**Danio rerio hacl1 – 2-hydroxyacyl-CoA lyase 1**

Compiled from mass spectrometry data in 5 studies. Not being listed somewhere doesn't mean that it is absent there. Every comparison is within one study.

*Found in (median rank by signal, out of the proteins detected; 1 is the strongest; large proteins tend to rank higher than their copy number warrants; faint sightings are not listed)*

liver [rank 1100 of 5200 (1 study)]
atrium [rank 1200 of 5300 (1 study)]
ventricle [rank 1400 of 5000 (1 study)]
sperm [rank 3200 of 4700 (1 study)]
PAC2 cells [rank 4000 of 6400 (1 study)]
larval trunk [rank 4700 of 6800 (1 study)]

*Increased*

day 14 (stationary phase) vs day 8 (exponential phase), in zebrafish PAC2 embryonic cell line cultured cells: 1.5× (n=4)